Proteins in the cytoplasmic fraction of CD40L-activated human naive B cells (rows 1–186 of 559)

Naive B cells from human blood were activated in culture with CD40 ligand, which mimics the contact help that B cells receive from T cells. The cells were then split into fractions by adding a series of detergents in turn. This is the first extract, made with a low dose of digitonin, which opens the plasma membrane and releases the soluble cytoplasm.

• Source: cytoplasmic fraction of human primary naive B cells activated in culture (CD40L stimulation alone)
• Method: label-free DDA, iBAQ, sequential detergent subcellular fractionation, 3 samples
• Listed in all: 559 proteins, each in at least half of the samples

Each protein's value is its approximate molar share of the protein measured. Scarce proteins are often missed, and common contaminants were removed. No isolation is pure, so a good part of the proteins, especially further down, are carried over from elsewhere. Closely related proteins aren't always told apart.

1. ACTG1 [14%, known location: cytoplasm and cytoskeleton]
2. H4C1 [11%, known location: nucleus and chromosome]
3. H2AC14/H2AC12/H2AJ/… [7.7%, known location: nucleus and chromosome]
4. H3C15/H3-4/H3-3A/… [5.6%, known location: nucleus and chromosome]
5. CFL1 [3.5%, known location: nucleus and cytoplasm]
6. PFN1 [3.1%, known location: cytoplasm and cytoskeleton]
7. H2BC12L/H2BC12/H2BC14/… [2.6%, known location: nucleus and chromosome]
8. H1-4/H1-1 [2.6%, known location: nucleus and chromosome]
9. YWHAZ [1.8%, known location: cytoplasm and melanosome]
10. EEF1A1P5/EEF1A1/EEF1A2 [1.4%, known location: cytoplasm]
11. CORO1A [1.3%, known location: cytoplasm and cytoskeleton]
12. PRDX1 [1.2%, known location: cytoplasm and melanosome]
13. GAPDH [0.95%, known location: cytoplasm and cytosol]
14. UBA52/RPS27A/UBB/… [0.95%, known location: cytoplasm and nucleus]
15. HSP90AB1 [0.94%, known location: cytoplasm and melanosome]
16. ENO1 [0.93%, known location: cytoplasm and cell membrane]
17. PPIA [0.92%, known location: cytoplasm and secreted]
18. TAGLN2 [0.88%]
19. ARHGDIB [0.87%, known location: cytoplasm and cytosol]
20. LCP1 [0.83%, known location: cytoplasm and cytoskeleton]
21. ANXA6 [0.8%, known location: cytoplasm and melanosome]
22. HSPA8 [0.6%, known location: cytoplasm and melanosome]
23. PKM [0.59%, known location: cytoplasm and nucleus]
24. TPI1 [0.56%, known location: cytoplasm]
25. RPSA [0.54%, known location: cell membrane and cytoplasm]
26. RPS14 [0.54%, known location: cytoplasm and nucleus]
27. RPS18 [0.52%, known location: cytoplasm]
28. RAC2/RAC3 [0.52%, known location: cytoplasm]
29. TALDO1 [0.46%, known location: nucleus and cytoplasm]
30. CLIC1 [0.45%, known location: nucleus and cytoplasm]
31. RAN [0.45%, known location: nucleus and cytoplasm]
32. PGK1 [0.43%, known location: cytoplasm and cytosol]
33. LDHA [0.41%, known location: cytoplasm]
34. LDHB [0.39%, known location: cytoplasm and mitochondrion]
35. SET/SETSIP [0.38%, known location: cytoplasm and cytosol]
36. NACA [0.38%, known location: cytoplasm and nucleus]
37. YWHAB [0.38%, known location: cytoplasm and melanosome]
38. RPS26/RPS26P11 [0.38%, known location: cytoplasm and cytosol]
39. ARPC4 [0.37%, known location: cytoplasm and cytoskeleton]
40. H1-2 [0.37%, known location: nucleus and chromosome]
41. MDH1 [0.36%, known location: cytoplasm and cytosol]
42. RPL23A [0.36%, known location: cytoplasm and nucleus]
43. H1-5 [0.35%, known location: nucleus and chromosome]
44. TUBB/TUBB2B/TUBB2A [0.34%, known location: cytoplasm and cytoskeleton]
45. SERPINB9 [0.33%, known location: cytoplasm]
46. RPS25 [0.33%, known location: cytoplasm]
47. MYL6 [0.32%]
48. SUB1 [0.3%, known location: nucleus]
49. RPL22 [0.29%, known location: cytoplasm]
50. ARHGDIA [0.29%, known location: cytoplasm]
51. NCL [0.29%, known location: nucleus and nucleolus]
52. RPS28 [0.28%, known location: cytoplasm and cytosol]
53. GDI2 [0.28%, known location: cytoplasm and membrane]
54. MSN [0.28%, known location: cell membrane and cytoplasm]
55. PEBP1 [0.27%, known location: cytoplasm]
56. RPS3 [0.27%, known location: cytoplasm and nucleus]
57. TUBA1A/TUBA1C/TUBA1B/… [0.26%, known location: cytoplasm and cytoskeleton]
58. EIF4A1 [0.25%, known location: cytoplasm and perinuclear region]
59. RPS8 [0.25%, known location: cytoplasm and membrane]
60. LTA4H [0.24%, known location: cytoplasm]
61. COTL1 [0.24%, known location: cytoplasm and cytoskeleton]
62. ANP32A [0.24%, known location: nucleus and cytoplasm]
63. CAP1 [0.23%, known location: cell membrane]
64. HSP90AA1 [0.23%, known location: nucleus and cytoplasm]
65. HNRNPD [0.22%, known location: nucleus and cytoplasm]
66. TPM3 [0.22%, known location: cytoplasm and cytoskeleton]
67. HNRNPA2B1 [0.22%, known location: nucleus and nucleoplasm]
68. RPS19 [0.22%, known location: cytoplasm and nucleus]
69. RPL18 [0.22%, known location: cytoplasm and cytosol]
70. RPL7 [0.21%, known location: cytoplasm]
71. APRT [0.21%, known location: cytoplasm]
72. EEF2 [0.2%, known location: cytoplasm and nucleus]
73. TKT [0.2%]
74. MYL12A/MYL12B/MYL9 [0.2%]
75. RPL27 [0.19%, known location: cytoplasm and cytosol]
76. RPL7A [0.19%, known location: cytoplasm]
77. ALDOA [0.19%, known location: cytoplasm and myofibril]
78. ANXA5 [0.18%]
79. SH3BGRL3 [0.17%, known location: cytoplasm and cytosol]
80. RPS9 [0.17%, known location: cytoplasm and nucleus]
81. SNRPD3 [0.17%, known location: cytoplasm and cytosol]
82. RACK1 [0.17%, known location: cell membrane and cytoplasm]
83. RPL27A [0.16%, known location: cytoplasm]
84. YWHAE [0.16%, known location: nucleus and cytoplasm]
85. RPL24 [0.16%, known location: cytoplasm]
86. TCL1A [0.16%, known location: cytoplasm and nucleus]
87. RPL13 [0.15%, known location: cytoplasm]
88. RPS13 [0.15%, known location: cytoplasm and nucleus]
89. CAPZA1 [0.14%, known location: cytoplasm and cytoskeleton]
90. RPS16 [0.14%, known location: cytoplasm and nucleus]
91. TXN [0.14%, known location: nucleus and cytoplasm]
92. RPS20 [0.13%, known location: cytoplasm]
93. ACTR2 [0.13%, known location: cytoplasm and cytoskeleton]
94. RPS3A [0.13%, known location: cytoplasm and nucleus]
95. HSP90B1 [0.13%, known location: endoplasmic reticulum and sarcoplasmic reticulum lumen]
96. HLA-DRB1 [0.13%, known location: cell membrane and endoplasmic reticulum]
97. SH3BGRL [0.13%, known location: cytoplasm and cytosol]
98. PSMA3 [0.13%, known location: cytoplasm and nucleus]
99. SEPTIN9 [0.13%, known location: cytoplasm and cytoskeleton]
100. UBA1 [0.12%, known location: cytoplasm and mitochondrion]
101. RPS2 [0.12%, known location: cytoplasm and nucleus]
102. CNDP2 [0.12%, known location: cytoplasm]
103. RPL8 [0.12%, known location: cytoplasm]
104. UBE2N/UBE2NL [0.12%, known location: nucleus and cytoplasm]
105. UBE2V1 [0.12%, known location: nucleus]
106. AHCY [0.12%, known location: cytoplasm and melanosome]
107. GSTP1 [0.12%, known location: cytoplasm and mitochondrion]
108. PARK7 [0.11%, known location: cell membrane and cytoplasm]
109. RPLP0/RPLP0P6 [0.11%, known location: nucleus and cytoplasm]
110. SERPINB1 [0.11%, known location: secreted and cytoplasm]
111. HNRNPK [0.11%, known location: cytoplasm and nucleus]
112. RPL12 [0.11%, known location: cytoplasm]
113. PSME1 [0.11%]
114. PSMA7 [0.1%, known location: cytoplasm and nucleus]
115. RPS15A [0.1%, known location: cytoplasm and nucleus]
116. RPL4 [0.1%, known location: cytoplasm]
117. CCT8 [0.1%, known location: cytoplasm and cytoskeleton]
118. PRDX2 [0.1%, known location: cytoplasm]
119. HNRNPC [0.099%, known location: nucleus]
120. CAPG [0.099%, known location: nucleus and cytoplasm]
121. SRSF2/SRSF8 [0.099%, known location: nucleus and nucleoplasm]
122. PNP [0.097%, known location: cytoplasm]
123. YWHAG [0.097%, known location: cytoplasm and cytosol]
124. H1-3 [0.096%, known location: nucleus and chromosome]
125. GMFG [0.093%]
126. ANXA2/ANXA2P2 [0.093%, known location: secreted and extracellular space]
127. EEF1G [0.092%]
128. ARPC3 [0.091%, known location: cytoplasm and cytoskeleton]
129. RPL6 [0.09%, known location: cytoplasm and cytosol]
130. SRSF3 [0.088%, known location: nucleus and cytoplasm]
131. GNAI2 [0.087%, known location: cytoplasm and cytoskeleton]
132. PTPN6 [0.086%, known location: cytoplasm and nucleus]
133. RPS4X/RPS4Y2 [0.086%, known location: cytoplasm and nucleus]
134. ARF3/ARF1/ARF5 [0.085%, known location: Golgi and cytoplasm]
135. RPL15 [0.083%, known location: cytoplasm]
136. RPS6 [0.082%, known location: cytoplasm and nucleus]
137. RPL31 [0.08%, known location: cytoplasm]
138. RPL13A/RPL13AP3 [0.079%, known location: cytoplasm]
139. CCT3 [0.077%, known location: cytoplasm]
140. EEF1D [0.076%, known location: nucleus]
141. PSME2 [0.075%]
142. PRDX5 [0.075%, known location: mitochondrion and cytoplasm]
143. RPL11 [0.075%, known location: nucleus and nucleolus]
144. ARPC2 [0.073%, known location: cytoplasm and cytoskeleton]
145. GPI [0.072%, known location: cytoplasm and secreted]
146. EZR [0.07%, known location: apical cell membrane and cell projection]
147. H2AC6/H2AC25/H2AC4/… [0.069%, known location: nucleus and chromosome]
148. WDR1 [0.069%, known location: cytoplasm and cytoskeleton]
149. GSR [0.068%, known location: mitochondrion and cytoplasm]
150. RPS21 [0.067%, known location: cytoplasm and cytosol]
151. TBCA [0.067%, known location: cytoplasm and cytoskeleton]
152. LASP1 [0.066%, known location: cytoplasm and cell cortex]
153. PSMB9 [0.066%, known location: cytoplasm and nucleus]
154. RPL10A [0.065%, known location: cytoplasm]
155. XRCC5 [0.065%, known location: nucleus and nucleolus]
156. PSMA4 [0.065%, known location: cytoplasm and nucleus]
157. CAPZB [0.064%, known location: cytoplasm and cytoskeleton]
158. PSMA5 [0.064%, known location: cytoplasm and nucleus]
159. GLOD4 [0.064%, known location: mitochondrion]
160. XRCC6 [0.064%, known location: nucleus and chromosome]
161. YWHAQ [0.063%, known location: cytoplasm]
162. PA2G4 [0.063%, known location: cytoplasm and nucleus]
163. CSK [0.063%, known location: cytoplasm and cell membrane]
164. CCT4 [0.062%, known location: cytoplasm and melanosome]
165. HNRNPH1 [0.062%, known location: nucleus and nucleoplasm]
166. RPS27L/RPS27 [0.061%]
167. RPL19 [0.061%, known location: cytoplasm]
168. HMGB1P1/HMGB1 [0.06%, known location: nucleus and chromosome]
169. PAICS [0.059%]
170. SRSF1 [0.059%, known location: cytoplasm and nucleus]
171. PSMB1 [0.059%, known location: cytoplasm and nucleus]
172. PGM2 [0.059%, known location: cytoplasm and cytosol]
173. PCBP1 [0.058%, known location: nucleus and cytoplasm]
174. VCP [0.058%, known location: cytoplasm and cytosol]
175. DDX39B [0.058%, known location: nucleus and cytoplasm]
176. PSMB4 [0.057%, known location: cytoplasm and nucleus]
177. STIP1 [0.057%, known location: cytoplasm and nucleus]
178. ST13/ST13P4/ST13P5 [0.057%, known location: cytoplasm]
179. HNRNPU [0.057%, known location: nucleus and chromosome]
180. ANXA4 [0.056%, known location: zymogen granule membrane]
181. GRB2 [0.056%, known location: nucleus and cytoplasm]
182. HNRNPA1/HNRNPA1L2 [0.056%, known location: nucleus and cytoplasm]
183. PGD [0.055%, known location: cytoplasm]
184. AKR1B1 [0.055%, known location: cytoplasm]
185. ELAVL1 [0.055%, known location: cytoplasm and nucleus]
186. PRDX6 [0.053%, known location: cytoplasm and lysosome]

Actin and its regulators (cofilin-1, profilin-1, coronin-1A, plastin-2, transgelin-2) rank high, alongside 14-3-3 proteins and glycolytic enzymes such as GAPDH, enolase, pyruvate kinase and lactate dehydrogenase. Core and linker histones are also among the most abundant rows, so this extract is not free of chromatin.